MPI (Mannose-6-phosphate isomerase), Chlorocebus sabaeus

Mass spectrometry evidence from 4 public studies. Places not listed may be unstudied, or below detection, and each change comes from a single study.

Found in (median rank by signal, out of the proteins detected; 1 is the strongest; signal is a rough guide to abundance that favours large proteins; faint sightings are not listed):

Vero E6 cells	rank 2700 of 5100 (2 studies, 2500 to 2800)
Vero E6 cells (Chlorocebus sabaeus with Severe acute respiratory syndrome coronavirus 2)	rank 2800 of 5300 (2 studies, 2800 to 2900)
COS-7 cells	rank 3800 of 7900 (1 study)